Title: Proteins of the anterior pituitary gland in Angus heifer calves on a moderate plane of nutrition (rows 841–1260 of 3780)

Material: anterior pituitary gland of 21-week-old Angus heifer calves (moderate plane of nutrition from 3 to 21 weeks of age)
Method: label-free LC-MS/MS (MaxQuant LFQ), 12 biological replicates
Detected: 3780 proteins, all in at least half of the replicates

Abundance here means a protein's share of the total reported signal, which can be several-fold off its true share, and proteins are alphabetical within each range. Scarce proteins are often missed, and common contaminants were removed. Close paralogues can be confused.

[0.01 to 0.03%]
AARS (AARS protein); ACADM (Medium-chain specific acyl-CoA dehydrogenase, mitochondrial); ACADS (Short-chain-specific acyl-CoA dehydrogenase, mitochondrial); ACBD3 (Uncharacterized protein); ACIN1 (Uncharacterized protein); ACSF2 (Medium-chain acyl-CoA ligase ACSF2, mitochondrial); ACSL1 (Acyl-CoA synthetase long-chain family member 1); ACSS3 (Acyl-CoA synthetase short-chain family member 3, mitochondrial); ACY1 (Uncharacterized protein); ACYP1 (Acylphosphatase-1); ADAR (Uncharacterized protein); ADD1 (Uncharacterized protein); ADD3 (Adducin 3 (Gamma)); AFG3L2 (Mitochondrial inner membrane m-AAA protease component AFG3L2); AGL (Uncharacterized protein); AGO2 (Protein argonaute-2); AHCYL2 (Adenosylhomocysteinase 3); AIFM1 (Uncharacterized protein); AK2 (Adenylate kinase 2, mitochondrial); ALAD (Delta-aminolevulinic acid dehydratase); ALDH6A1 (Methylmalonate-semialdehyde/malonate-semialdehyde dehydrogenase [acylating], mitochondrial); ALYREF (THO complex subunit 4); ANK3 (Uncharacterized protein).
ANXA11 (Annexin A11); ANXA3 (Annexin A3); AP1G1 (Uncharacterized protein); AP2A1 (Uncharacterized protein); AP3B1 (AP-3 complex subunit beta-1); AP3D1 (AP-3 complex subunit delta-1); APP (Amyloid beta (A4) protein); APPL1 (APPL1 protein); APRT (Adenine phosphoribosyltransferase); ARFGAP3 (ADP-ribosylation factor GTPase-activating protein 3); ARL6IP5 (PRA1 family protein 3); ARL8B (ADP-ribosylation factor-like protein 8B); ARMC10 (Uncharacterized protein); ARPC3 (Actin-related protein 2/3 complex subunit 3); ASNS (Asparagine synthetase [glutamine-hydrolyzing]); ASPH (Aspartyl/asparaginyl beta-hydroxylase); ASRGL1 (Isoaspartyl peptidase/L-asparaginase); ATL3 (ATL3 protein); ATP2A2 (Calcium-transporting ATPase); ATP2B1 (Calcium-transporting ATPase); ATP5A1 (ATP synthase subunit alpha); ATP5MF (ATP synthase F(0) complex subunit f, mitochondrial); ATP5MG (ATP synthase F(0) complex subunit g, mitochondrial).
ATP6V0D1 (V-type proton ATPase subunit d 1); ATP6V1D (V-type proton ATPase subunit D); BCAM (Basal cell adhesion molecule); BCKDHA (2-oxoisovalerate dehydrogenase subunit alpha, mitochondrial); BLVRA (Biliverdin reductase A); BTF3L4 (Transcription factor BTF3 homolog 4); BUB3 (Mitotic checkpoint protein BUB3); CALD1 (Non-muscle caldesmon); CAMK2D (Calcium/calmodulin-dependent protein kinase type II subunit delta); CAPN2 (Calpain-2 catalytic subunit); CAPZA2 (F-actin-capping protein subunit alpha-2); CD2AP (Uncharacterized protein); CDC37 (Hsp90 co-chaperone Cdc37); CDS2 (Phosphatidate cytidylyltransferase 2); CFB (Complement factor B); CFH (Complement factor H); CHD4 (Uncharacterized protein); CHMP4B (CHMP4B protein); CHORDC1 (Cysteine and histidine-rich domain-containing protein 1); CKAP5 (Uncharacterized protein); CLINT1 (Clathrin interactor 1); CLTA (Clathrin light chain A); CMBL (Uncharacterized protein).
COMT (Catechol O-methyltransferase); COPS2 (Uncharacterized protein); COPS3 (COP9 signalosome complex subunit 3); COPS4 (COP9 signalosome complex subunit 4); COPS5 (Uncharacterized protein); COPZ1 (Coatomer subunit zeta-1); COX5B (Cytochrome c oxidase subunit 5B, mitochondrial); COX6B1 (Cytochrome c oxidase subunit 6B1); COX6C (Cytochrome c oxidase subunit 6C); CPNE1 (Copine-1); CPT2 (Carnitine O-palmitoyltransferase 2, mitochondrial); CRABP2 (Cellular retinoic acid-binding protein 2); CRYL1 (Lambda-crystallin homolog); CSNK2A1 (Casein kinase II subunit alpha); CSRP2 (Cysteine and glycine-rich protein 2); CST3 (Cystatin-C); CTBP1 (Uncharacterized protein); CTSA (Lysosomal protective protein); CTTN (Cortactin); CUTA (Protein CutA); CYB5R1 (NADH-cytochrome b5 reductase 1); CZIB (CXXC motif containing zinc binding protein); DAG1 (Dystroglycan 1).
DBNL (Drebrin-like protein); DCXR (L-xylulose reductase); DEK (DEK protein); DES (Desmin); DHDH (Trans-1,2-dihydrobenzene-1,2-diol dehydrogenase); DKC1 (DKC1 protein); DKKL1 (Dickkopf-like 1 (Soggy)); DLAT (Dihydrolipoyllysine-residue acetyltransferase component of pyruvate dehydrogenase complex); DNAJA1 (DnaJ homolog subfamily A member 1); DNAJC3 (DnaJ homolog subfamily C member 3); DSP (Uncharacterized protein); DSTN (Destrin); DYNC1LI1 (Dynein, cytoplasmic 1, light intermediate chain 1); DYNC1LI2 (Uncharacterized protein); EIF1AX (Eukaryotic translation initiation factor 1A, X-linked); EIF2A (Eukaryotic translation initiation factor 2A); EIF2AK2 (Eukaryotic translation initiation factor 2-alpha kinase 2); EIF2S1 (Eukaryotic translation initiation factor 2 subunit 1); EIF2S3 (Eukaryotic translation initiation factor 2 subunit 3); EIF3C (Eukaryotic translation initiation factor 3 subunit C); EIF3D (Eukaryotic translation initiation factor 3 subunit D); EIF3E (Eukaryotic translation initiation factor 3 subunit E); EIF3F (Eukaryotic translation initiation factor 3 subunit F).
EIF3I (Eukaryotic translation initiation factor 3 subunit I); EIF4B (Uncharacterized protein); EIF4H (Eukaryotic translation initiation factor 4H); ELAVL1 (ELAV-like protein); EMC1 (Uncharacterized protein); EMD (Emerin); EPB41L3 (Uncharacterized protein); EPHX2 (Uncharacterized protein); ERGIC1 (Uncharacterized protein); ERH (Enhancer of rudimentary homolog); ETFDH (Electron transfer flavoprotein-ubiquinone oxidoreductase, mitochondrial); EWSR1 (EWSR1 protein); F1MZC0 (Aldo-keto reductase family 7 member A2); F2 (Prothrombin); F6QEL0 (Cystatin); FABP5 (Fatty acid-binding protein 5); FAM114A1 (Protein FAM114A2); FAM62A (Family with sequence similarity 62 (C2 domain containing), member A); FBP1 (Fructose-1,6-bisphosphatase 1); FERMT2 (FERMT2 protein); FLOT1 (Flotillin-1); FLOT2 (Flotillin-2); FUSIP1 (FUS interacting protein (Serine/arginine-rich) 1).
G3BP1 (Ras GTPase-activating protein-binding protein 1); G5E604 (Ig-like domain-containing protein); GALE (UDP-glucose 4-epimerase); GART (Trifunctional purine biosynthetic protein adenosine-3); GDAP1 (Ganglioside-induced differentiation-associated protein 1); GET3 (ATPase GET3); GLB1 (Beta-galactosidase); GLG1 (Uncharacterized protein); GLO1 (Lactoylglutathione lyase); GLRX (Glutaredoxin-1); GMPR2 (GMP reductase 2); GMPS (Uncharacterized protein); GNB1 (Guanine nucleotide-binding protein G(I)/G(S)/G(T) subunit beta-1); GOLGA2 (Uncharacterized protein); GOLGA3 (Uncharacterized protein); GPS1 (Uncharacterized protein); GRB2 (Growth factor receptor-bound protein 2); GSTM4 (Glutathione S-transferase Mu 1); HARS1 (Histidine--tRNA ligase, cytoplasmic); HDHD2 (Haloacid dehalogenase-like hydrolase domain-containing protein 2); HEBP1 (Heme-binding protein 1); HEXB (Beta-hexosaminidase); HGS (Hepatocyte growth factor-regulated tyrosine kinase substrate).
HIBADH (3-hydroxyisobutyrate dehydrogenase, mitochondrial); HMGN2 (Non-histone chromosomal protein HMG-17); HMOX2 (Heme oxygenase (Decycling) 2); HNRNPDL (Uncharacterized protein); HSD17B4 (Hydroxysteroid (17-beta) dehydrogenase 4); HSPA2 (Heat shock-related 70 kDa protein 2); HSPH1 (Heat shock protein 105 kDa); IARS2 (Uncharacterized protein); IDH3G (Isocitrate dehydrogenase [NAD] subunit gamma, mitochondrial); ILK (Scaffold protein ILK); IMPDH2 (Inosine-5'-monophosphate dehydrogenase 2); IQGAP2 (Uncharacterized protein); ISYNA1 (Inositol-3-phosphate synthase 1); ITGB1 (Integrin beta-1); ITIH1 (Inter-alpha-trypsin inhibitor heavy chain H1); IVD (Isovaleryl-CoA dehydrogenase, mitochondrial); KCTD12 (Uncharacterized protein); KIAA0368 (Proteasome adapter and scaffold protein ECM29); KIF21A (Uncharacterized protein); KRT7 (Keratin, type II cytoskeletal 7); LAMTOR1 (Ragulator complex protein LAMTOR1); LAP3 (Cytosol aminopeptidase); LARS (LARS protein).
LMCD1 (LIM and cysteine-rich domains protein 1); LONP1 (Lon protease homolog, mitochondrial); LRPPRC (Uncharacterized protein); MADD (Uncharacterized protein); MAGOH (Protein mago nashi homolog); MAN2B1 (Lysosomal alpha-mannosidase); MAP1S (Microtubule-associated protein 1S); MAPK3 (Mitogen-activated protein kinase); MAPRE1 (Microtubule-associated protein RP/EB family member 1); MAPRE3 (Microtubule-associated protein, RP/EB family, member 3); MAT2A (S-adenosylmethionine synthase); MCCC1 (Uncharacterized protein); MCCC2 (Uncharacterized protein); ME1 (Malic enzyme); MESD (LRP chaperone MESD); MGC142781 (Carnitine acetyltransferase); MGC159500 (MGC159500 protein); MOV10 (Putative helicase MOV-10); MPI (Mannose-6-phosphate isomerase); MSRA (Mitochondrial peptide methionine sulfoxide reductase); MT-CO2 (Cytochrome c oxidase subunit 2); MTCH2 (Mitochondrial carrier homolog 2); MTPN (Myotrophin).
MX1 (Interferon-induced GTP-binding protein Mx1); MYBBP1A (Uncharacterized protein); MYDGF (Myeloid-derived growth factor); MYEF2 (MYEF2 protein); MYO1B (MYO1B protein); NACA (Nascent polypeptide-associated complex subunit alpha); NAPRT (Nicotinate phosphoribosyltransferase); NARS (Asparagine--tRNA ligase, cytoplasmic); NAXD (ATP-dependent (S)-NAD(P)H-hydrate dehydratase); NAXE (NAD(P)H-hydrate epimerase); NBAS (Uncharacterized protein); NCAM1 (Neural cell adhesion molecule 1); NCEH1 (Neutral cholesterol ester hydrolase 1); NDUFA10 (NADH dehydrogenase [ubiquinone] 1 alpha subcomplex subunit 10, mitochondrial); NDUFA4 (Cytochrome c oxidase subunit NDUFA4); NDUFB10 (NADH dehydrogenase [ubiquinone] 1 beta subcomplex subunit 10); NDUFS3 (NADH dehydrogenase [ubiquinone] iron-sulfur protein 3, mitochondrial); NDUFS6 (NADH dehydrogenase [ubiquinone] iron-sulfur protein 6, mitochondrial); NDUFV3 (NADH dehydrogenase [ubiquinone] flavoprotein 3, mitochondrial); NHLRC2 (NHL repeat-containing protein 2); NME3 (Nucleoside diphosphate kinase); NMRAL1 (NmrA-like family domain-containing protein 1); NOP56 (Nucleolar protein 56).
NOP58 (Uncharacterized protein); NPTX2 (Uncharacterized protein); NQO1 (NAD(P)H dehydrogenase, quinone 1); NUCKS1 (Nuclear ubiquitous casein and cyclin-dependent kinase substrate 1); NUDT21 (Cleavage and polyadenylation specificity factor subunit 5); NUP205 (Uncharacterized protein); NUP93 (Nuclear pore complex protein Nup93); NUP98 (Uncharacterized protein); OLA1 (Obg-like ATPase 1); P13753 (BOLA class I histocompatibility antigen, alpha chain BL3-7); PAK2 (Uncharacterized protein); PAM (Peptidyl-glycine alpha-amidating monooxygenase); PCBD1 (Pterin-4-alpha-carbinolamine dehydratase); PCCA (Uncharacterized protein); PCK2 (Uncharacterized protein); PCOLCE2 (Uncharacterized protein); PCYOX1L (Prenylcysteine oxidase 1-like); PDAP1 (Uncharacterized protein); PDCD4 (PDCD4 protein); PDIA5 (Protein disulfide-isomerase A5); PDLIM5 (Uncharacterized protein); PDS5B (Uncharacterized protein); PGLS (6-phosphogluconolactonase).
PGRMC2 (PGRMC2 protein); PI4K2A (PI4K2A protein); PITPNA (Phosphatidylinositol transfer protein alpha isoform); PLBD2 (Putative phospholipase B-like 2); PLPBP (Pyridoxal phosphate homeostasis protein); PLS3 (Plastin-3); PLVAP (Uncharacterized protein); PLXNB2 (Uncharacterized protein); PML (Uncharacterized protein); PNN (Pinin); PON2 (Serum paraoxonase/arylesterase 2); PPP2R2A (Serine/threonine-protein phosphatase 2A 55 kDa regulatory subunit B); PRKACB (cAMP-dependent protein kinase catalytic subunit beta); PRKAR1A (cAMP-dependent protein kinase type I-alpha regulatory subunit); PRKAR2A (cAMP-dependent protein kinase type II-alpha regulatory subunit); PRRC1 (Uncharacterized protein); PRXL2B (Prostamide/prostaglandin F synthase); PSAP (Prosaposin); PSMA4 (Proteasome subunit alpha type-4); PSMB2 (Proteasome subunit beta type-2); PSMB3 (Proteasome subunit beta type-3); PSMB4 (Proteasome subunit beta type-4); PSMB6 (Proteasome subunit beta type-6).
PSMB7 (Proteasome subunit beta type-7); PSMD14 (Proteasome (Prosome, macropain) 26S subunit, non-ATPase, 14); PSMD4 (26S proteasome non-ATPase regulatory subunit 4); PSMD8 (26S proteasome non-ATPase regulatory subunit 8); PSPC1 (Paraspeckle component 1); PTPA (Serine/threonine-protein phosphatase 2A activator); PUF60 (Poly(U)-binding-splicing factor PUF60); PYCR2 (Pyrroline-5-carboxylate reductase 2); PYCR3 (Pyrroline-5-carboxylate reductase 3); Q29437 (Primary amine oxidase, liver isozyme); Q2HJH3 (Ester hydrolase C11orf54 homolog); QARS1 (Glutamine--tRNA ligase); RAB21 (Ras-related protein Rab-21); RAB3A (Ras-related protein Rab-3A); RAB3GAP1 (RAB3GAP1 protein); RAB5B (Uncharacterized protein); RALY (RNA binding protein (Autoantigenic, hnRNP-associated with lethal yellow) short isoform); RANBP1 (Ran-specific GTPase-activating protein); RANBP2 (E3 SUMO-protein ligase RanBP2); RAP1A (Ras-related protein Rap-1A); RBM39 (Uncharacterized protein); RBM4 (RNA-binding protein 4); RBP1 (Retinol-binding protein 1).
RCN1 (Uncharacterized protein); REEP5 (Receptor expression-enhancing protein 5); RGN (Regucalcin); RIDA (2-iminobutanoate/2-iminopropanoate deaminase); RNPEP (Uncharacterized protein); RPH3AL (Rab effector Noc2); RPL19 (Large ribosomal subunit protein eL19); RPL34 (Uncharacterized protein); RPL35A (Large ribosomal subunit protein eL33); RPL36 (Large ribosomal subunit protein eL36); RPRD1B (RPRD1B protein); RPS21 (Small ribosomal subunit protein eS21); RPS23 (Small ribosomal subunit protein uS12); RPS24 (Small ribosomal subunit protein eS24); RPS29 (Small ribosomal subunit protein uS14); RPS6KA3 (Ribosomal protein S6 kinase); RUVBL1 (RuvB-like helicase); S100A11 (Protein S100); S100A16 (Protein S100-A16); SAE1 (SUMO-activating enzyme subunit 1); SBSPON (Somatomedin-B and thrombospondin type-1 domain-containing protein); SCCPDH (Saccharopine dehydrogenase-like oxidoreductase); SCRN1 (Secernin-1).
SCYE1 (Small inducible cytokine subfamily E, member 1 (Endothelial monocyte-activating)); SDF4 (45 kDa calcium-binding protein); SDHB (Succinate dehydrogenase [ubiquinone] iron-sulfur subunit, mitochondrial); SEC11C (Signal peptidase complex catalytic subunit SEC11); SEC13 (Protein SEC13 homolog); SEC16A (Uncharacterized protein); SEC23IP (Uncharacterized protein); SEC24C (Uncharacterized protein); SEC61A1 (Protein transport protein Sec61 subunit alpha isoform 1); SEC61B (Protein transport protein Sec61 subunit beta); SEPTIN5 (Septin-5); SERPINA3-7 (Serpin A3-7); SERPIND1 (SERPIND1 protein); SF1 (Splicing factor 1); SF3B2 (Uncharacterized protein); SFXN1 (Sideroflexin-1); SGTA (Small glutamine-rich tetratricopeptide repeat-containing protein alpha); SH3GLB2 (Endophilin-B2); SKIC8 (Superkiller complex protein 8); SKIV2L (SKI2 subunit of superkiller complex); SKP1 (S-phase kinase-associated protein 1); SLC25A1 (Tricarboxylate transport protein, mitochondrial); SLC25A11 (Mitochondrial 2-oxoglutarate/malate carrier protein).
SLC25A24 (Mitochondrial adenyl nucleotide antiporter SLC25A24); SLC25A6 (ADP/ATP translocase 3); SMARCA2 (SMARCA2 protein); SMC1A (Structural maintenance of chromosomes protein 1A); SNRNP70 (U1 small nuclear ribonucleoprotein 70 kDa); SNRPB/SNRPN (Small nuclear ribonucleoprotein-associated protein B'); SNRPB2 (Uncharacterized protein); SNRPD2 (Small nuclear ribonucleoprotein Sm D2); SNRPD3 (Uncharacterized protein); SNX12 (SNX12 protein); SNX2 (Sorting nexin-2); SNX5 (Sorting nexin-5); SPCS2 (Uncharacterized protein); SPOCK2 (SPOCK2 protein); SPP1 (Osteopontin); SRP19 (Signal recognition particle 19 kDa protein); SRP54 (Signal recognition particle subunit SRP54); SRP68 (Signal recognition particle subunit SRP68); SRPRA (Signal recognition particle receptor subunit alpha); SRPRB (Uncharacterized protein); SRRM2 (Uncharacterized protein); SRRT (Serrate RNA effector molecule homolog); SRSF2 (Serine/arginine-rich splicing factor 2).
STAT3 (Signal transducer and activator of transcription 3); STRAP (Serine-threonine kinase receptor-associated protein); STT3A (Dolichyl-diphosphooligosaccharide--protein glycosyltransferase subunit STT3A); STX7 (Syntaxin-7); SUB1 (SUB1 protein); SUGT1 (Protein SGT1 homolog); TAGLN3 (Transgelin-3); TARDBP (Uncharacterized protein); TBL2 (Transducin (Beta)-like 2); TCEB2 (Elongin B); TES (Testin); TFG (Uncharacterized protein); THOP1 (Thimet oligopeptidase); THY1 (Thy-1 cell surface antigen); TJP1 (Uncharacterized protein); TM9SF3 (Transmembrane 9 superfamily member); TM9SF4 (Transmembrane 9 superfamily member 4); TMEM263 (Transmembrane protein 263); TMX4 (TMX4 protein); TNPO1 (Transportin-1); TOM1L2 (Uncharacterized protein); TOP2B (DNA topoisomerase 2); TP53BP1 (Uncharacterized protein).
TPD52 (Uncharacterized protein); TPD52L2 (Uncharacterized protein); TPT1 (Translationally-controlled tumor protein); TSN (Translin); TST (Thiosulfate sulfurtransferase); TTC37 (Superkiller complex protein 3); TUBB6 (Tubulin beta-6 chain); TWF1 (Twinfilin-1); TXNRD1 (Thioredoxin reductase 1, cytoplasmic); UBA6 (Uncharacterized protein); UBE2L3 (Ubiquitin-conjugating enzyme E2 L3); UBE2V2 (Ubiquitin-conjugating enzyme E2 variant 2); UBQLN1 (Uncharacterized protein); UBR4 (Uncharacterized protein); UFL1 (E3 UFM1-protein ligase 1); UGP2 (UTP--glucose-1-phosphate uridylyltransferase); UQCRFS1 (Cytochrome b-c1 complex subunit Rieske, mitochondrial); USP14 (Ubiquitin carboxyl-terminal hydrolase 14); USP7 (Uncharacterized protein); USP9X (ubiquitinyl hydrolase 1); UXS1 (Uncharacterized protein); VAMP8 (Vesicle-associated membrane protein 8); VAPA (Vesicle-associated membrane protein-associated protein A).
VARS (Valine--tRNA ligase); VAT1L (Vesicle amine transport protein 1 homolog (T. californica)-like); VCAN (Versican core protein); VPS29 (Vacuolar protein sorting-associated protein 29); YARS (Tyrosine--tRNA ligase); YBX1 (Y-box-binding protein 1).